# ZMO1470 (Transglycosylase domain protein) in Zymomonas mobilis

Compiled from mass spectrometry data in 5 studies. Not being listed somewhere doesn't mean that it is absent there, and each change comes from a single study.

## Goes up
- Zymomonas mobilis ZM4 cultures in minimal glucose medium; oxygen exposure for 60 min vs anaerobic time zero: 1.9× (n=3)
- Zymomonas mobilis ZM4 cultures in minimal glucose medium; oxygen exposure for 120 min vs anaerobic time zero: 1.5× (n=3)
- extracellular fraction (culture supernatant) of Zymomonas mobilis ZM4 expressing Caulobacter crescentus glycosyl hydrolase GH3; sucrose-adapted growth vs glucose growth: 1.7× (n=3)
- Zymomonas mobilis ZM4 cells grown in minimal medium with glucose vs Zymomonas mobilis ZM4 cells grown in rich medium with glucose; minimal vs rich medium, anaerobic, growth phase: quantified only in MMG anaerobic growth (n=3)
- Zymomonas mobilis ZM4 cultures grown anaerobically; 0.1 M isobutanol vs untreated minimal medium: 3.8× (n=4)

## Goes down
- extracellular fraction (culture supernatant) of Zymomonas mobilis ZM4 expressing Caulobacter crescentus glycosyl hydrolase GH3; cellobiose-adapted growth vs glucose growth: 1.8× (n=3)
- anaerobic minimal-medium cultures of Zymomonas mobilis ZM4 grown on glucose; 6 h vs first sample during ammonium-limited shift to N2 fixation: 1.5× (n=3)